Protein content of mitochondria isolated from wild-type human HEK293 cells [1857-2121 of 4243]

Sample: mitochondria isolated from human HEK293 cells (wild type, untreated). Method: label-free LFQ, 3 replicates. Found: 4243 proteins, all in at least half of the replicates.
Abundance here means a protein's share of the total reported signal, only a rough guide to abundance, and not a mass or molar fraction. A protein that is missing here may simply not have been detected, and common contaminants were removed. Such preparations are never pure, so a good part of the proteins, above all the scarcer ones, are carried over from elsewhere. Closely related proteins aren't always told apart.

| symbol | protein | amount (ppm) | detected in | known location |
| --- | --- | --- | --- | --- |
| EXOC8 | Exocyst complex component 8 | 43 | 3/3 | cytoplasm and perinuclear region |
| AP3M1 | AP-3 complex subunit mu-1 | 43 | 3/3 | Golgi and cytoplasmic vesicle membrane |
| VPS45 | Vacuolar protein sorting-associated protein 45 | 43 | 3/3 | Golgi and endosome membrane |
| MMGT1 | ER membrane protein complex subunit 5 | 43 | 3/3 | endoplasmic reticulum and Golgi |
| EIF4B | Eukaryotic translation initiation factor 4B | 43 | 3/3 |  |
| IPO7 | Importin-7 | 42 | 3/3 | cytoplasm and nucleus |
| DHCR7 | 7-dehydrocholesterol reductase | 42 | 3/3 | endoplasmic reticulum |
| RRM1 | Ribonucleoside-diphosphate reductase large subunit | 42 | 3/3 | cytoplasm |
| SMU1 | WD40 repeat-containing protein SMU1 | 42 | 3/3 | cytoplasm and nucleus |
| SNRPA1 | U2 small nuclear ribonucleoprotein A' | 42 | 3/3 | nucleus |
| YTHDF2 | YTH domain-containing family protein 2 | 42 | 3/3 | cytoplasm and cytosol |
| MPDU1 | Mannose-P-dolichol utilization defect 1 protein | 42 | 3/3 | membrane |
| SNX27 | Sorting nexin-27 | 42 | 3/3 | early endosome membrane and cytoplasm |
| PSMD1 | 26S proteasome non-ATPase regulatory subunit 1 | 42 | 3/3 |  |
| EXOC2 | Exocyst complex component 2 | 42 | 3/3 | midbody and midbody ring |
| PSMA2 | Proteasome subunit alpha type-2 | 42 | 3/3 | cytoplasm and nucleus |
| SLK | STE20-like serine/threonine-protein kinase | 42 | 3/3 | cytoplasm |
| PSMA4 | Proteasome subunit alpha type-4 | 42 | 3/3 | cytoplasm and nucleus |
| ROCK2 | Rho-associated protein kinase 2 | 42 | 3/3 | cytoplasm and cell membrane |
| DNAJB12 | DnaJ homolog subfamily B member 12 | 42 | 3/3 | endoplasmic reticulum and nucleus |
| GRK6 | G protein-coupled receptor kinase 6 | 42 | 3/3 | membrane |
| NAA25 | N-alpha-acetyltransferase 25, NatB auxiliary subunit | 42 | 3/3 | cytoplasm |
| REPS1 | RalBP1-associated Eps domain-containing protein 1 | 42 | 3/3 | membrane and clathrin-coated pit |
| ACP6 | Lysophosphatidic acid phosphatase type 6 | 42 | 3/3 | mitochondrion |
| APOOL | MICOS complex subunit MIC27 | 42 | 3/3 | mitochondrion |
| MTRF1L | Peptide chain release factor 1-like, mitochondrial | 42 | 3/3 | mitochondrion |
| CAPZA2 | F-actin-capping protein subunit alpha-2 | 42 | 3/3 |  |
| SH3GLB1 | Endophilin-B1 | 42 | 3/3 | cytoplasm and Golgi |
| ATP1A3 | Sodium/potassium-transporting ATPase subunit alpha-3 | 42 | 3/3 | cell membrane |
| SEC61B | Protein transport protein Sec61 subunit beta | 42 | 3/3 | endoplasmic reticulum |
| GOLM1 | Golgi membrane protein 1 | 42 | 3/3 | Golgi |
| CLGN | Calmegin | 42 | 3/3 | endoplasmic reticulum |
| SSB | Lupus La protein | 42 | 3/3 | nucleus |
| LMF2 | Lipase maturation factor 2 | 42 | 3/3 | endoplasmic reticulum |
| ABCB6 | ATP-binding cassette sub-family B member 6 | 42 | 3/3 | cell membrane and mitochondrion |
| YWHAG | 14-3-3 protein gamma | 42 | 3/3 | cytoplasm and cytosol |
| BNIP1 | Vesicle transport protein SEC20 | 42 | 3/3 | endoplasmic reticulum and mitochondrion |
| ECE1 | Endothelin-converting enzyme 1 | 41 | 3/3 | cell membrane |
| FKBP2 | Peptidyl-prolyl cis-trans isomerase FKBP2 | 41 | 3/3 | endoplasmic reticulum |
| TUBG1/TUBG2 | Tubulin gamma-1 chain | 41 | 3/3 | cytoplasm and cytoskeleton |
| GTPBP4 | GTP-binding protein 4 | 41 | 3/3 | nucleus and nucleolus |
| STXBP2 | Syntaxin-binding protein 2 | 41 | 3/3 |  |
| PNPO | Pyridoxine-5'-phosphate oxidase | 41 | 3/3 |  |
| NCBP2AS2 | Protein NCBP2AS2 | 41 | 3/3 |  |
| TOR3A | Torsin-3A | 41 | 3/3 | cytoplasm and endoplasmic reticulum |
| PTPN11 | Tyrosine-protein phosphatase non-receptor type 11 | 41 | 3/3 | cytoplasm and nucleus |
| LIMS1 | LIM and senescent cell antigen-like-containing domain protein 1 | 41 | 3/3 | cell junction and focal adhesion |
| STOM | Stomatin | 41 | 3/3 | cell membrane and cytoplasm |
| PDLIM5 | PDZ and LIM domain protein 5 | 41 | 3/3 | postsynaptic density and presynapse |
| NUP54 | Nucleoporin p54 | 41 | 3/3 | nucleus and nuclear pore complex |
| MCM5 | DNA replication licensing factor MCM5 | 41 | 3/3 | nucleus and chromosome |
| HGS | Hepatocyte growth factor-regulated tyrosine kinase substrate | 41 | 3/3 | cytoplasm and early endosome membrane |
| PSMA5 | Proteasome subunit alpha type-5 | 41 | 3/3 | cytoplasm and nucleus |
| PIN4 | Peptidyl-prolyl cis-trans isomerase NIMA-interacting 4 | 40 | 3/3 | nucleus and nucleolus |
| GTPBP6 | Putative GTP-binding protein 6 | 40 | 3/3 |  |
| UHRF1 | E3 ubiquitin-protein ligase UHRF1 | 40 | 3/3 | nucleus |
| MTRF1 | Peptide chain release factor 1, mitochondrial | 40 | 3/3 | mitochondrion |
| SLC7A1 | High affinity cationic amino acid transporter 1 | 40 | 3/3 | cell membrane |
| GEMIN5 | Gem-associated protein 5 | 40 | 3/3 | nucleus and nucleoplasm |
| SPINT2 | Kunitz-type protease inhibitor 2 | 40 | 3/3 | cell membrane and cytoplasm |
| GMPS | GMP synthase [glutamine-hydrolyzing] | 40 | 3/3 | cytoplasm and cytosol |
| PRKAR1A | cAMP-dependent protein kinase type I-alpha regulatory subunit | 40 | 3/3 | cell membrane |
| HCFC1 | Host cell factor 1 | 40 | 3/3 | cytoplasm and nucleus |
| MIGA1 | Mitoguardin 1 | 40 | 3/3 | mitochondrion |
| MOSPD2 | Motile sperm domain-containing protein 2 | 40 | 3/3 | endoplasmic reticulum |
| ALG1 | Chitobiosyldiphosphodolichol beta-mannosyltransferase | 40 | 3/3 | endoplasmic reticulum |
| ANP32B | Acidic leucine-rich nuclear phosphoprotein 32 family member B | 40 | 3/3 | nucleus and cytoplasm |
| MAP4 | Microtubule-associated protein 4 | 40 | 3/3 | cytoplasm and cytoskeleton |
| MT-ND5 | NADH-ubiquinone oxidoreductase chain 5 | 40 | 3/3 | mitochondrion |
| MLYCD | Malonyl-CoA decarboxylase, mitochondrial | 40 | 3/3 | cytoplasm and mitochondrion |
| RAP2A | Ras-related protein Rap-2a | 40 | 3/3 | midbody and cell projection |
| SRSF10 | Serine/arginine-rich splicing factor 10 | 40 | 3/3 | nucleus and cytoplasm |
| NUP43 | Nucleoporin Nup43 | 40 | 3/3 | chromosome and centromere |
| FKBP9 | Peptidyl-prolyl cis-trans isomerase FKBP9 | 40 | 3/3 | endoplasmic reticulum |
| PSMD3 | 26S proteasome non-ATPase regulatory subunit 3 | 40 | 3/3 |  |
| ASS1 | Argininosuccinate synthase | 40 | 3/3 | cytoplasm and cytosol |
| PSMD6 | 26S proteasome non-ATPase regulatory subunit 6 | 40 | 3/3 |  |
| CAPRIN1 | Caprin-1 | 39 | 3/3 | cytoplasm and cytoplasmic ribonucleoprotein granule |
| STX18 | Syntaxin-18 | 39 | 3/3 | endoplasmic reticulum and Golgi |
| CLCN7 | H(+)/Cl(-) exchange transporter 7 | 39 | 3/3 | lysosome |
| SLC25A21 | Mitochondrial 2-oxodicarboxylate carrier | 39 | 3/3 | mitochondrion |
| CACNA2D1 | Voltage-dependent calcium channel subunit alpha-2/delta-1 | 39 | 3/3 | membrane and cell membrane |
| PET100 | Protein PET100 homolog, mitochondrial | 39 | 3/3 | membrane and mitochondrion |
| MSH2 | DNA mismatch repair protein Msh2 | 39 | 3/3 | nucleus and chromosome |
| ZFPL1 | Zinc finger protein-like 1 | 39 | 3/3 | Golgi |
| VPS4A | Vacuolar protein sorting-associated protein 4A | 39 | 3/3 | late endosome membrane and midbody |
| GTPBP8 | GTP-binding protein 8 | 39 | 3/3 |  |
| MGAT2 | Alpha-1,6-mannosyl-glycoprotein 2-beta-N-acetylglucosaminyltransferase | 39 | 3/3 | Golgi |
| EWSR1 | RNA-binding protein EWS | 39 | 3/3 | nucleus and cytoplasm |
| VPS26A | Vacuolar protein sorting-associated protein 26A | 39 | 3/3 | cytoplasm and endosome membrane |
| PARS2 | Probable proline--tRNA ligase, mitochondrial | 39 | 3/3 | mitochondrion |
| GDAP1 | Ganglioside-induced differentiation-associated protein 1 | 39 | 3/3 | mitochondrion and cytoplasm |
| AHSA1 | Activator of 90 kDa heat shock protein ATPase homolog 1 | 39 | 3/3 | cytoplasm and cytosol |
| MFGE8 | Lactadherin | 39 | 3/3 | membrane and secreted |
| SURF1 | Surfeit locus protein 1 | 39 | 3/3 | mitochondrion |
| SDHC | Succinate dehydrogenase cytochrome b560 subunit, mitochondrial | 39 | 3/3 | mitochondrion |
| BAG6 | Large proline-rich protein BAG6 | 38 | 3/3 | cytoplasm and cytosol |
| MPP1 | 55 kDa erythrocyte membrane protein | 38 | 3/3 | cell membrane and cell projection |
| PPFIBP1 | Liprin-beta-1 | 38 | 3/3 | cytoplasm and cell cortex |
| PSMA6 | Proteasome subunit alpha type-6 | 38 | 3/3 | cytoplasm and nucleus |
| PTRHD1 | Putative peptidyl-tRNA hydrolase PTRHD1 | 38 | 3/3 |  |
| COPB2 | Coatomer subunit beta' | 38 | 3/3 | cytoplasm and cytosol |
| OSBPL11 | Oxysterol-binding protein-related protein 11 | 38 | 3/3 | late endosome membrane and Golgi |
| ARPC1B | Actin-related protein 2/3 complex subunit 1B | 38 | 3/3 | cytoplasm and cytoskeleton |
| RBM4 | RNA-binding protein 4 | 38 | 3/3 | nucleus and nucleolus |
| ODR4 | Protein odr-4 homolog | 38 | 3/3 | membrane |
| GSK3A | Glycogen synthase kinase-3 alpha | 38 | 3/3 |  |
| UGT8 | 2-hydroxyacylsphingosine 1-beta-galactosyltransferase | 38 | 3/3 | membrane and endoplasmic reticulum |
| HEATR1 | HEAT repeat-containing protein 1 | 38 | 3/3 | nucleus and nucleolus |
| AKR1A1 | Aldo-keto reductase family 1 member A1 | 38 | 3/3 | cytoplasm and cytosol |
| LARP4 | La-related protein 4 | 38 | 3/3 | cytoplasm and stress granule |
| CALD1 | Caldesmon | 38 | 3/3 | cytoplasm and cytoskeleton |
| CD44 | CD44 antigen | 38 | 3/3 | cell membrane and cell projection |
| CGN | Cingulin | 37 | 3/3 | cell junction and tight junction |
| CUL3 | Cullin-3 | 37 | 3/3 | nucleus and Golgi |
| USP7 | Ubiquitin carboxyl-terminal hydrolase 7 | 37 | 3/3 | nucleus and cytoplasm |
| ITM2B | Integral membrane protein 2B | 37 | 3/3 | Golgi and cell membrane |
| PYURF | Protein preY, mitochondrial | 37 | 3/3 | mitochondrion |
| ATP6V1D | V-type proton ATPase subunit D | 37 | 3/3 | membrane and cytoplasmic vesicle |
| ERBB2 | Receptor tyrosine-protein kinase erbB-2 | 37 | 3/3 | cell membrane and cell projection |
| PPP1CA | Serine/threonine-protein phosphatase PP1-alpha catalytic subunit | 37 | 3/3 | cytoplasm and nucleus |
| TNFRSF10B | Tumor necrosis factor receptor superfamily member 10B | 37 | 3/3 | membrane |
| ABAT | 4-aminobutyrate aminotransferase, mitochondrial | 37 | 3/3 | mitochondrion |
| KRAS | GTPase KRas | 37 | 3/3 | cell membrane and endomembrane system |
| INSR | Insulin receptor | 37 | 3/3 | cell membrane and late endosome |
| EIF6 | Eukaryotic translation initiation factor 6 | 37 | 3/3 | cytoplasm and nucleus |
| STXBP1 | Syntaxin-binding protein 1 | 37 | 3/3 | cytoplasm and cytosol |
| HMGCS1 | Hydroxymethylglutaryl-CoA synthase, cytoplasmic | 37 | 3/3 | cytoplasm |
| EIF4H | Eukaryotic translation initiation factor 4H | 37 | 3/3 | cytoplasm and perinuclear region |
| YRDC | Threonylcarbamoyl-AMP synthase | 37 | 3/3 | cytoplasm and mitochondrion |
| RPA1 | Replication protein A 70 kDa DNA-binding subunit | 37 | 3/3 | nucleus and pml body |
| DTNA | Dystrobrevin alpha | 37 | 3/3 | cytoplasm and synapse |
| MTFP1 | Mitochondrial fission process protein 1 | 37 | 3/3 | mitochondrion |
| RBFA | Putative ribosome-binding factor A, mitochondrial | 37 | 3/3 | mitochondrion |
| SMPDL3B | Acid sphingomyelinase-like phosphodiesterase 3b | 37 | 3/3 | secreted and cell membrane |
| MTOR | Serine/threonine-protein kinase mTOR | 36 | 3/3 | lysosome and endoplasmic reticulum |
| NUDT21 | Cleavage and polyadenylation specificity factor subunit 5 | 36 | 3/3 | nucleus and cytoplasm |
| RAB4A | Ras-related protein Rab-4A | 36 | 3/3 | membrane and cytoplasm |
| STEAP3 | Metalloreductase STEAP3 | 36 | 3/3 | endosome membrane |
| TMEM205 | Transmembrane protein 205 | 36 | 3/3 | membrane |
| CBR3 | Carbonyl reductase [NADPH] 3 | 36 | 2/3 | cytoplasm |
| LACTB2 | Endoribonuclease LACTB2 | 36 | 3/3 | mitochondrion |
| UBQLN1 | Ubiquilin-1 | 36 | 3/3 | cytoplasm and nucleus |
| NUP37 | Nucleoporin Nup37 | 36 | 3/3 | chromosome and centromere |
| PALS1 | Protein PALS1 | 36 | 3/3 | Golgi and cell membrane |
| CMC4 | Cx9C motif-containing protein 4 | 36 | 3/3 | mitochondrion |
| EXOC5 | Exocyst complex component 5 | 36 | 3/3 | cytoplasm and midbody |
| TJP2 | Tight junction protein 2 | 36 | 3/3 | cell junction and adherens junction |
| EXOG | Nuclease EXOG, mitochondrial | 36 | 3/3 | mitochondrion |
| CHCHD6 | MICOS complex subunit MIC25 | 36 | 3/3 | mitochondrion |
| CLUH | Clustered mitochondria protein homolog | 36 | 3/3 | cytoplasm and cytoplasmic granule |
| PSMB1 | Proteasome subunit beta type-1 | 36 | 3/3 | cytoplasm and nucleus |
| NGRN | Neugrin | 36 | 3/3 | nucleus and secreted |
| SLC4A2 | Anion exchange protein 2 | 36 | 3/3 | apical cell membrane and basolateral cell membrane |
| DNAJC5 | DnaJ homolog subfamily C member 5 | 36 | 3/3 | cytoplasm and cytosol |
| VANGL1 | Vang-like protein 1 | 36 | 3/3 | cell membrane |
| MTPN | Myotrophin | 36 | 3/3 | cytoplasm and nucleus |
| B3GAT3 | Galactosylgalactosylxylosylprotein 3-beta-glucuronosyltransferase 3 | 36 | 3/3 | Golgi |
| PTDSS1 | Phosphatidylserine synthase 1 | 36 | 3/3 | endoplasmic reticulum |
| ENTR1 | Endosome-associated-trafficking regulator 1 | 36 | 3/3 | cytoplasm and early endosome |
| PODXL | Podocalyxin | 36 | 3/3 | apical cell membrane and cell projection |
| DDX18 | ATP-dependent RNA helicase DDX18 | 36 | 3/3 | nucleus and nucleolus |
| UFM1 | Ubiquitin-fold modifier 1 | 35 | 3/3 | nucleus and cytoplasm |
| DMAC2L | ATP synthase subunit s, mitochondrial | 35 | 3/3 | mitochondrion |
| TRMT11 | tRNA (guanine(10)-N(2))-methyltransferase TRMT11 | 35 | 3/3 | cytoplasm |
| RHOB | Rho-related GTP-binding protein RhoB | 35 | 3/3 | late endosome membrane and cell membrane |
| NECAP2 | Adaptin ear-binding coat-associated protein 2 | 35 | 3/3 | cytoplasmic vesicle and clathrin-coated vesicle membrane |
| SRPK1 | SRSF protein kinase 1 | 35 | 3/3 | cytoplasm and nucleus |
| STARD9 | StAR-related lipid transfer protein 9 | 35 | 2/3 | cytoplasm and cytoskeleton |
| LONP2 | Lon protease homolog 2, peroxisomal | 35 | 3/3 | peroxisome |
| CDC5L | Cell division cycle 5-like protein | 35 | 3/3 | nucleus and cytoplasm |
| SNRPE | Small nuclear ribonucleoprotein E | 35 | 3/3 | cytoplasm and cytosol |
| FTL | Ferritin light chain | 35 | 3/3 | cytoplasmic vesicle and autophagosome |
| STX19 | Syntaxin-19 | 35 | 2/3 | cell membrane and cytoplasm |
| MRTO4 | mRNA turnover protein 4 homolog | 35 | 3/3 | nucleus and nucleolus |
| RBM8A | RNA-binding protein 8A | 35 | 3/3 | nucleus and cytoplasm |
| RETSAT | All-trans-retinol 13,14-reductase | 35 | 3/3 | endoplasmic reticulum |
| LAMTOR4 | Ragulator complex protein LAMTOR4 | 35 | 2/3 | lysosome |
| GOSR1 | Golgi SNAP receptor complex member 1 | 35 | 3/3 | Golgi |
| ANO6 | Anoctamin-6 | 35 | 3/3 | cell membrane |
| SLC25A20 | Mitochondrial carnitine/acylcarnitine carrier protein | 35 | 3/3 | mitochondrion |
| ERAP1 | Endoplasmic reticulum aminopeptidase 1 | 35 | 3/3 | endoplasmic reticulum |
| PRC1 | Protein regulator of cytokinesis 1 | 35 | 3/3 | nucleus and cytoplasm |
| NUP35 | Nucleoporin NUP35 | 35 | 3/3 | nucleus and nuclear pore complex |
| ZCCHC3 | Zinc finger CCHC domain-containing protein 3 | 35 | 3/3 | cytoplasm |
| TRMT61B | tRNA (adenine(58)-N(1))-methyltransferase, mitochondrial | 35 | 3/3 | mitochondrion |
| UBE2M | NEDD8-conjugating enzyme Ubc12 | 35 | 3/3 |  |
| MTNAP1 | Mitochondrial nucleoid-associated protein 1 | 35 | 3/3 | mitochondrion |
| PPP1R12A | Protein phosphatase 1 regulatory subunit 12A | 35 | 3/3 | cytoplasm and cytoskeleton |
| TSG101 | Tumor susceptibility gene 101 protein | 35 | 3/3 | cytoplasm and early endosome membrane |
| PSMC5 | 26S proteasome regulatory subunit 8 | 35 | 3/3 | cytoplasm and nucleus |
| GALNT3 | Polypeptide N-acetylgalactosaminyltransferase 3 | 35 | 3/3 | Golgi |
| CLYBL | Citramalyl-CoA lyase, mitochondrial | 35 | 3/3 | mitochondrion |
| SHOC2 | Leucine-rich repeat protein SHOC-2 | 34 | 3/3 | cytoplasm and nucleus |
| CUL1 | Cullin-1 | 34 | 3/3 |  |
| UBAP2L | Ubiquitin-associated protein 2-like | 34 | 3/3 | nucleus and chromosome |
| MAGT1 | Dolichyl-diphosphooligosaccharide--protein glycosyltransferase subunit MAGT1 | 34 | 3/3 | cell membrane and endoplasmic reticulum |
| RBM39 | RNA-binding protein 39 | 34 | 3/3 | nucleus |
| TIMM10B | Mitochondrial import inner membrane translocase subunit Tim10 B | 34 | 3/3 | mitochondrion |
| TRA2B | Transformer-2 protein homolog beta | 34 | 3/3 | nucleus |
| SF1 | Splicing factor 1 | 34 | 3/3 | nucleus |
| ACSS3 | Acyl-CoA synthetase short-chain family member 3, mitochondrial | 34 | 3/3 | mitochondrion |
| TIAL1 | Nucleolysin TIAR | 34 | 3/3 | nucleus and cytoplasm |
| EDIL3 | EGF-like repeat and discoidin I-like domain-containing protein 3 | 34 | 3/3 | secreted |
| SNAP29 | Synaptosomal-associated protein 29 | 34 | 3/3 | cytoplasm and Golgi |
| TRIM25 | E3 ubiquitin/ISG15 ligase TRIM25 | 34 | 3/3 | cytoplasm and stress granule |
| ACIN1 | Apoptotic chromatin condensation inducer in the nucleus | 34 | 3/3 | nucleus and nucleoplasm |
| EIF3K | Eukaryotic translation initiation factor 3 subunit K | 34 | 3/3 | nucleus and cytoplasm |
| SLMAP | Sarcolemmal membrane-associated protein | 34 | 3/3 | cell membrane and sarcolemma |
| STX17 | Syntaxin-17 | 34 | 3/3 | endoplasmic reticulum and smooth endoplasmic reticulum membrane |
| KIF2A | Kinesin-like protein KIF2A | 34 | 3/3 | cytoplasm and cytoskeleton |
| BRIX1 | Ribosome biogenesis protein BRX1 homolog | 34 | 3/3 | nucleus and nucleolus |
| COX20 | Cytochrome c oxidase assembly protein COX20, mitochondrial | 34 | 3/3 | mitochondrion |
| TMEM126B | Complex I assembly factor TMEM126B, mitochondrial | 33 | 3/3 | mitochondrion |
| GPAT3 | Glycerol-3-phosphate acyltransferase 3 | 33 | 3/3 | endoplasmic reticulum |
| SLC25A33 | Solute carrier family 25 member 33 | 33 | 3/3 | mitochondrion |
| SRSF5 | Serine/arginine-rich splicing factor 5 | 33 | 3/3 | nucleus |
| PIK3R1 | Phosphatidylinositol 3-kinase regulatory subunit alpha | 33 | 3/3 |  |
| NIT2 | Omega-amidase NIT2 | 33 | 3/3 | cytoplasm |
| DDX20 | Probable ATP-dependent RNA helicase DDX20 | 33 | 3/3 | cytoplasm and nucleus |
| SEC13 | Protein SEC13 homolog | 33 | 3/3 | cytoplasmic vesicle and copii-coated vesicle membrane |
| CNTN1 | Contactin-1 | 33 | 3/3 | cell membrane |
| ITPR1 | Inositol 1,4,5-trisphosphate-gated calcium channel ITPR1 | 33 | 3/3 | endoplasmic reticulum and cytoplasmic vesicle |
| LNPK | Endoplasmic reticulum junction formation protein lunapark | 33 | 3/3 | endoplasmic reticulum |
| PHIP | PH-interacting protein | 33 | 3/3 | nucleus |
| DAD1 | Dolichyl-diphosphooligosaccharide--protein glycosyltransferase subunit DAD1 | 33 | 3/3 | endoplasmic reticulum |
| CEBPZOS | Protein CEBPZOS | 33 | 3/3 | mitochondrion |
| SEPTIN8 | Septin-8 | 33 | 3/3 | cytoplasm and cytoskeleton |
| METAP1 | Methionine aminopeptidase 1 | 33 | 3/3 | cytoplasm |
| ADAMTS1 | A disintegrin and metalloproteinase with thrombospondin motifs 1 | 33 | 3/3 | secreted and extracellular space |
| MCM6 | DNA replication licensing factor MCM6 | 33 | 3/3 | nucleus and chromosome |
| AKAP12 | A-kinase anchor protein 12 | 33 | 3/3 | cytoplasm and cell cortex |
| LRRC57 | Leucine-rich repeat-containing protein 57 | 33 | 3/3 | membrane |
| ALDOC | Fructose-bisphosphate aldolase C | 33 | 3/3 |  |
| OMA1 | Metalloendopeptidase OMA1, mitochondrial | 33 | 3/3 | mitochondrion |
| NEO1 | Neogenin | 33 | 3/3 | cell membrane |
| SIRT3 | NAD-dependent protein deacetylase sirtuin-3, mitochondrial | 33 | 3/3 | mitochondrion |
| CISD3 | CDGSH iron-sulfur domain-containing protein 3, mitochondrial | 33 | 3/3 | mitochondrion |
| SCAMP2 | Secretory carrier-associated membrane protein 2 | 32 | 3/3 | Golgi and recycling endosome membrane |
| NXF1 | Nuclear RNA export factor 1 | 32 | 3/3 | nucleus and nucleoplasm |
| AURKB | Aurora kinase B | 32 | 3/3 | nucleus and chromosome |
| PARD3 | Partitioning defective 3 homolog | 32 | 3/3 | cytoplasm and endomembrane system |
| TBCE | Tubulin-specific chaperone E | 32 | 3/3 | cytoplasm and cytoskeleton |
| ARMC10 | Armadillo repeat-containing protein 10 | 32 | 3/3 | endoplasmic reticulum and mitochondrion |
| SULT1A1/SULT1A2 | Sulfotransferase 1A1 | 32 | 3/3 | cytoplasm |
| NUDT5 | ADP-sugar pyrophosphatase | 32 | 3/3 | nucleus |
| TPR | Nucleoprotein TPR | 32 | 3/3 | nucleus and nuclear pore complex |
| SMIM26 | Small integral membrane protein 26 | 32 | 3/3 | mitochondrion |
| THG1L | Probable tRNA(His) guanylyltransferase | 32 | 3/3 | cytoplasm and mitochondrion |
| PLK1 | Serine/threonine-protein kinase PLK1 | 32 | 3/3 | nucleus and chromosome |
| PDS5A | Sister chromatid cohesion protein PDS5 homolog A | 32 | 3/3 | nucleus |
| GPAA1 | GPI-anchor transamidase component GPAA1 | 32 | 3/3 | endoplasmic reticulum |
| DOLPP1 | Dolichyldiphosphatase 1 | 32 | 3/3 | endoplasmic reticulum |
| ZFR | Zinc finger RNA-binding protein | 32 | 3/3 | nucleus and cytoplasm |
| VAMP8 | Vesicle-associated membrane protein 8 | 32 | 3/3 | lysosome and early endosome membrane |
| ACTL6A | Actin-like protein 6A | 32 | 3/3 | nucleus |
| SLC5A6 | Sodium-dependent multivitamin transporter | 32 | 3/3 | cell membrane and apical cell membrane |
| LLGL2 | LLGL scribble cell polarity complex component 2 | 32 | 3/3 | cytoplasm |
| SMAD5 | Mothers against decapentaplegic homolog 5 | 32 | 3/3 | cytoplasm and nucleus |
| ADPRS | ADP-ribosylhydrolase ARH3 | 32 | 3/3 | nucleus and cytoplasm |
| MTREX | Exosome RNA helicase MTR4 | 32 | 3/3 | nucleus and nucleoplasm |
| NCAPH | Condensin complex subunit 2 | 32 | 3/3 | nucleus and cytoplasm |
| MTIF3 | Translation initiation factor IF-3, mitochondrial | 32 | 3/3 | mitochondrion |
| KPNA3 | Importin subunit alpha-4 | 32 | 3/3 | cytoplasm and nucleus |
| SDF2 | Stromal cell-derived factor 2 | 32 | 3/3 | secreted |